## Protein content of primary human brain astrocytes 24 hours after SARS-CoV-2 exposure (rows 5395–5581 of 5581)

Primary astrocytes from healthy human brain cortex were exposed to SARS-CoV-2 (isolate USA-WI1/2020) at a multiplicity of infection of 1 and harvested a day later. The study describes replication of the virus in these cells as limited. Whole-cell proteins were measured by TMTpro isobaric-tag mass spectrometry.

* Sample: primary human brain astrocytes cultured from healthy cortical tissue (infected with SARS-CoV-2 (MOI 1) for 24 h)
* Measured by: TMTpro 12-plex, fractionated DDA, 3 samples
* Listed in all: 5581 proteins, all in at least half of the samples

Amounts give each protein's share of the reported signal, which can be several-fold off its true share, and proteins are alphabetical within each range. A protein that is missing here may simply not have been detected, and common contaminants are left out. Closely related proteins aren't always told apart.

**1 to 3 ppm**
* AADAT Kynurenine/alpha-aminoadipate aminotransferase, mitochondrial [Q8N5Z0]
* AAR2 Protein AAR2 homolog [Q9Y312]
* ABRACL Costars family protein ABRACL [Q9P1F3]
* AFG2A ATPase family gene 2 protein homolog A [Q8NB90]
* ALDH1A3 Retinaldehyde dehydrogenase 3 [P47895]
* ALS2 Alsin [Q96Q42]
* AMFR E3 ubiquitin-protein ligase AMFR [Q9UKV5]
* ANAPC4 Anaphase-promoting complex subunit 4 [Q9UJX5]
* ANO8 Anoctamin-8 [Q9HCE9]
* ARAF Serine/threonine-protein kinase A-Raf [P10398]
* ATG4B Cysteine protease ATG4B [Q9Y4P1]
* ATP11B Phospholipid-transporting ATPase IF [Q9Y2G3]
* BABAM2 BRISC and BRCA1-A complex member 2 [Q9NXR7]
* BTN3A2 Butyrophilin subfamily 3 member A2 [P78410]
* CAMK2B Calcium/calmodulin-dependent protein kinase type II subunit beta [Q13554]
* CAND2 Cullin-associated NEDD8-dissociated protein 2 [O75155]
* CARMIL1 F-actin-uncapping protein LRRC16A [Q5VZK9]
* CDK16 Cyclin-dependent kinase 16 [Q00536]
* CDR2L Cerebellar degeneration-related protein 2-like [Q86X02]
* CDYL Chromodomain Y-like protein [Q9Y232]
* CEP290 Centrosomal protein of 290 kDa [O15078]
* CLCN6 H(+)/Cl(-) exchange transporter 6 [P51797]
* CNNM2 Metal transporter CNNM2 [Q9H8M5]
* CNOT6L CCR4-NOT transcription complex subunit 6-like [Q96LI5]
* CNST Consortin [Q6PJW8]
* CORO2A Coronin-2A [Q92828]
* CPNE4 Copine-4 [Q96A23]
* CRACD Capping protein-inhibiting regulator of actin dynamics [Q6ZU35]
* CTNND2 Catenin delta-2 [Q9UQB3]
* DAB2IP Disabled homolog 2-interacting protein [Q5VWQ8]
* DAPK1 Death-associated protein kinase 1 [P53355]
* DCLK2 Serine/threonine-protein kinase DCLK2 [Q8N568]
* DDX19B ATP-dependent RNA helicase DDX19B [Q9UMR2]
* DDX60L Probable ATP-dependent RNA helicase DDX60-like [Q5H9U9]
* DENND11 DENN domain-containing protein 11 [A4D1U4]
* DENND5B DENN domain-containing protein 5B [Q6ZUT9]
* DNM3 Dynamin-3 [Q9UQ16]
* DPP8 Dipeptidyl peptidase 8 [Q6V1X1]
* E2F3 Transcription factor E2F3 [O00716]
* ELAVL4 ELAV-like protein 4 [P26378]
* ELN Elastin [P15502]
* ELP2 Elongator complex protein 2 [Q6IA86]
* ENTPD4 Ectonucleoside triphosphate diphosphohydrolase 4 [Q9Y227]
* EP400 E1A-binding protein p400 [Q96L91]
* EPHA4 Ephrin type-A receptor 4 [P54764]
* EVI5L EVI5-like protein [Q96CN4]
* EZH2 Histone-lysine N-methyltransferase EZH2 [Q15910]
* FAM184A Protein FAM184A [Q8NB25]
* FLCN Folliculin [Q8NFG4]
* FOXG1 Forkhead box protein G1 [P55316]
* FOXP1 Forkhead box protein P1 [Q9H334]
* GATAD1 GATA zinc finger domain-containing protein 1 [Q8WUU5]
* GNA14 Guanine nucleotide-binding protein subunit alpha-14 [O95837]
* GNAZ Guanine nucleotide-binding protein G(z) subunit alpha [P19086]
* GNL3L Guanine nucleotide-binding protein-like 3-like protein [Q9NVN8]
* GTPBP2 GTP-binding protein 2 [Q9BX10]
* H3C1 Histone H3.1 [P68431]
* HCFC2 Host cell factor 2 [Q9Y5Z7]
* HERPUD1 Homocysteine-responsive endoplasmic reticulum-resident ubiquitin-like domain member 1 protein [Q15011]
* HIF1AN Hypoxia-inducible factor 1-alpha inhibitor [Q9NWT6]
* HLA-E HLA class I histocompatibility antigen, alpha chain E [P13747]
* HSPA6 Heat shock 70 kDa protein 6 [P17066]
* HYI Putative hydroxypyruvate isomerase [Q5T013]
* INTS8 Integrator complex subunit 8 [Q75QN2]
* ITPRIPL2 Inositol 1,4,5-trisphosphate receptor-interacting protein-like 2 [Q3MIP1]
* KCTD21 BTB/POZ domain-containing protein KCTD21 [Q4G0X4]
* KDM1B Lysine-specific histone demethylase 2 [Q8NB78]
* KDM5A Lysine-specific demethylase 5A [P29375]
* KIAA1671 Uncharacterized protein KIAA1671 [Q9BY89]
* KMT2A Histone-lysine N-methyltransferase 2A [Q03164]
* MARK3 MAP/microtubule affinity-regulating kinase 3 [P27448]
* MED12 Mediator of RNA polymerase II transcription subunit 12 [Q93074]
* MLH1 DNA mismatch repair protein Mlh1 [P40692]
* MOCS3 Adenylyltransferase and sulfurtransferase MOCS3 [O95396]
* MRM1 rRNA methyltransferase 1, mitochondrial [Q6IN84]
* MTERF3 Transcription termination factor 3, mitochondrial [Q96E29]
* MTMR2 Phosphatidylinositol-3,5-bisphosphate 3-phosphatase MTMR2 [Q13614]
* NEDD1 Protein NEDD1 [Q8NHV4]
* NOMO2 BOS complex subunit NOMO2 [Q5JPE7]
* OPLAH 5-oxoprolinase [O14841]
* ORC3 Origin recognition complex subunit 3 [Q9UBD5]
* ORMDL3 ORM1-like protein 3 [Q8N138]
* OSBPL6 Oxysterol-binding protein-related protein 6 [Q9BZF3]
* OTUD6B Deubiquitinase OTUD6B [Q8N6M0]
* PGK2 Phosphoglycerate kinase 2 [P07205]
* PIGQ Phosphatidylinositol N-acetylglucosaminyltransferase subunit Q [Q9BRB3]
* PLD2 Phospholipase D2 [O14939]
* POM121 Nuclear envelope pore membrane protein POM 121 [Q96HA1]
* PPP1CC Serine/threonine-protein phosphatase PP1-gamma catalytic subunit [P36873]
* PPP1R14B Protein phosphatase 1 regulatory subunit 14B [Q96C90]
* PRKD1 Serine/threonine-protein kinase D1 [Q15139]
* PYCARD Apoptosis-associated speck-like protein containing a CARD [Q9ULZ3]
* RAD54L2 Helicase ARIP4 [Q9Y4B4]
* RHOQ Rho-related GTP-binding protein RhoQ [P17081]
* SCRN3 Secernin-3 [Q0VDG4]
* SERPINB9 Serpin B9 [P50453]
* SH3D19 SH3 domain-containing protein 19 [Q5HYK7]
* SLC25A18 Mitochondrial glutamate carrier 2 [Q9H1K4]
* SLC4A8 Electroneutral sodium bicarbonate exchanger 1 [Q2Y0W8]
* SLC7A2 Cationic amino acid transporter 2 [P52569]
* SPHK2 Sphingosine kinase 2 [Q9NRA0]
* SPPL2B Signal peptide peptidase-like 2B [Q8TCT7]
* SRSF12 Serine/arginine-rich splicing factor 12 [Q8WXF0]
* SYDE1 Rho GTPase-activating protein SYDE1 [Q6ZW31]
* TBC1D2 TBC1 domain family member 2A [Q9BYX2]
* TCAF1 TRPM8 channel-associated factor 1 [Q9Y4C2]
* TCP11L1 T-complex protein 11-like protein 1 [Q9NUJ3]
* TEAD3 Transcriptional enhancer factor TEF-5 [Q99594]
* TK2 Thymidine kinase 2, mitochondrial [O00142]
* TMUB2 Transmembrane and ubiquitin-like domain-containing protein 2 [Q71RG4]
* TNS2 Tensin-2 [Q63HR2]
* TOP3B DNA topoisomerase 3-beta-1 [O95985]
* TRAF2 TNF receptor-associated factor 2 [Q12933]
* TRIM14 Tripartite motif-containing protein 14 [Q14142]
* TRIM59 Tripartite motif-containing protein 59 [Q8IWR1]
* TRIT1 tRNA dimethylallyltransferase [Q9H3H1]
* TUBB4A Tubulin beta-4A chain [P04350]
* UBE2L5 Ubiquitin-conjugating enzyme E2 L5 [A0A1B0GUS4]
* UBE2L6 Ubiquitin/ISG15-conjugating enzyme E2 L6 [O14933]
* UBE2Q1 Ubiquitin-conjugating enzyme E2 Q1 [Q7Z7E8]
* USF2 Upstream stimulatory factor 2 [Q15853]
* USP34 Ubiquitin carboxyl-terminal hydrolase 34 [Q70CQ2]
* WASHC2C WASH complex subunit 2C [Q9Y4E1]
* XIAP E3 ubiquitin-protein ligase XIAP [P98170]
* YTHDC2 3'-5' RNA helicase YTHDC2 [Q9H6S0]
* ZBED1 E3 SUMO-protein ligase ZBED1 [O96006]
* ZFYVE16 Zinc finger FYVE domain-containing protein 16 [Q7Z3T8]
* ZNF217 Zinc finger protein 217 [O75362]
* ZNF233 Zinc finger protein 233 [A6NK53]
* ZZEF1 Zinc finger ZZ-type and EF-hand domain-containing protein 1 [O43149]

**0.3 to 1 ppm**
* ALDH3B1 Aldehyde dehydrogenase family 3 member B1 [P43353]
* APOBEC3F DNA dC->dU-editing enzyme APOBEC-3F [Q8IUX4]
* B4GALT5 Beta-1,4-galactosyltransferase 5 [O43286]
* CDK18 Cyclin-dependent kinase 18 [Q07002]
* CLTCL1 Clathrin heavy chain 2 [P53675]
* CXCL3 C-X-C motif chemokine 3 [P19876]
* DHX32 Putative pre-mRNA-splicing factor ATP-dependent RNA helicase DHX32 [Q7L7V1]
* DMWD Dystrophia myotonica WD repeat-containing protein [Q09019]
* DMXL2 DmX-like protein 2 [Q8TDJ6]
* ERO1B ERO1-like protein beta [Q86YB8]
* FAT3 Protocadherin Fat 3 [Q8TDW7]
* FAT4 Protocadherin Fat 4 [Q6V0I7]
* FCSK L-fucose kinase [Q8N0W3]
* FMNL1 Formin-like protein 1 [O95466]
* GGT2P Inactive glutathione hydrolase 2 [P36268]
* GNA12 Guanine nucleotide-binding protein subunit alpha-12 [Q03113]
* GSTM1 Glutathione S-transferase Mu 1 [P09488]
* IPO8 Importin-8 [O15397]
* KCTD1 BTB/POZ domain-containing protein KCTD1 [Q719H9]
* KMT2D Histone-lysine N-methyltransferase 2D [O14686]
* LIMK1 LIM domain kinase 1 [P53667]
* LRP4 Low-density lipoprotein receptor-related protein 4 [O75096]
* LRP5 Low-density lipoprotein receptor-related protein 5 [O75197]
* LRP6 Low-density lipoprotein receptor-related protein 6 [O75581]
* LZTS1 Leucine zipper putative tumor suppressor 1 [Q9Y250]
* LZTS2 Leucine zipper putative tumor suppressor 2 [Q9BRK4]
* MAP4K2 Mitogen-activated protein kinase kinase kinase kinase 2 [Q12851]
* MYH13 Myosin-13 [Q9UKX3]
* NDEL1 Nuclear distribution protein nudE-like 1 [Q9GZM8]
* PABPC3 Polyadenylate-binding protein 3 [Q9H361]
* PIK3R1 Phosphatidylinositol 3-kinase regulatory subunit alpha [P27986]
* PMS1 PMS1 protein homolog 1 [P54277]
* RAB27B Ras-related protein Rab-27B [O00194]
* RAP2A Ras-related protein Rap-2a [P10114]
* REL Proto-oncogene c-Rel [Q04864]
* RGPD1 RANBP2-like and GRIP domain-containing protein 1 [P0DJD0]
* RNF123 E3 ubiquitin-protein ligase RNF123 [Q5XPI4]
* RPLP0P6 Putative ribosomal protein uL10-like [Q8NHW5]
* SAMD4A Protein Smaug homolog 1 [Q9UPU9]
* SETD9 SET domain-containing protein 9 [Q8NE22]
* SNTB1 Beta-1-syntrophin [Q13884]
* SP140L Nuclear body protein SP140-like protein [Q9H930]
* SRSF8 Serine/arginine-rich splicing factor 8 [Q9BRL6]
* STMN3 Stathmin-3 [Q9NZ72]
* STX2 Syntaxin-2 [P32856]
* TEAD2 Transcriptional enhancer factor TEF-4 [Q15562]
* TMEM135 Transmembrane protein 135 [Q86UB9]
* TMTC1 Protein O-mannosyl-transferase TMTC1 [Q8IUR5]
* TUBAL3 Tubulin alpha chain-like 3 [A6NHL2]
* UBP1 Upstream-binding protein 1 [Q9NZI7]
* USF1 Upstream stimulatory factor 1 [P22415]

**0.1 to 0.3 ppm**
* ANK1 Ankyrin-1 [P16157]
* BRAT1 Integrator complex assembly factor BRAT1 [Q6PJG6]
* PCDHGB4 Protocadherin gamma-B4 [Q9UN71]
* POM121C Nuclear envelope pore membrane protein POM 121C [A8CG34]
* RUNX3 Runt-related transcription factor 3 [Q13761]
* SPTLC3 Serine palmitoyltransferase 3 [Q9NUV7]